Liver lipids in mice after tamoxifen-induced whole-body deletion of Gclc versus floxed controls (negative-mode LC-MS)

Glutamate-cysteine ligase, whose catalytic subunit is Gclc, performs the first and rate-limiting step of glutathione synthesis. Floxed Gclc mice with or without ubiquitous Rosa26-CreERT2 all received tamoxifen for five days to delete the gene in Cre carriers, and livers were taken about two weeks later. Lipid extracts were analysed by reversed-phase LC-MS in negative ion mode.

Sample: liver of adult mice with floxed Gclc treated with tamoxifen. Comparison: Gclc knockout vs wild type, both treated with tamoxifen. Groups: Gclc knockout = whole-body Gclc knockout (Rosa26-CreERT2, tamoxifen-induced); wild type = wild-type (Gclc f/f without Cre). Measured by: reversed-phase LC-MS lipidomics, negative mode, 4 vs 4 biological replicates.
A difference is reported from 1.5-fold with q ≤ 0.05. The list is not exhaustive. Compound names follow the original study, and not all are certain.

Of 111 compounds tested, 1 was higher and none lower in “Gclc knockout” than in “wild type”.

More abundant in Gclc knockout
LPI 18:1: 3x, 4/4 agree.

One species, an oleoyl lysophosphatidylinositol, passed the test for a difference between genotypes, being higher in the knockout liver. The mice were of both sexes, which adds lipid variation unrelated to genotype.